## Zymomonas mobilis ZMO0410 (Hsp33 protein)

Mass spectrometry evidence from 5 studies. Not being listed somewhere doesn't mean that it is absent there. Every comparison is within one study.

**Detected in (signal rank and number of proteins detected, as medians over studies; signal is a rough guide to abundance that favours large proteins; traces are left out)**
cultured cells; #480 of 1500 (5 studies, 390 to 580)

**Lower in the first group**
cell pellets of Zymomonas mobilis ZM4 expressing Caulobacter crescentus glycosyl hydrolase GH3 | cellobiose-adapted growth vs glucose growth | 1.5× (n=3)
extracellular fraction (culture supernatant) of Zymomonas mobilis ZM4 expressing Caulobacter crescentus glycosyl hydrolase GH3 | cellobiose-adapted growth vs glucose growth | 1.6× (n=3)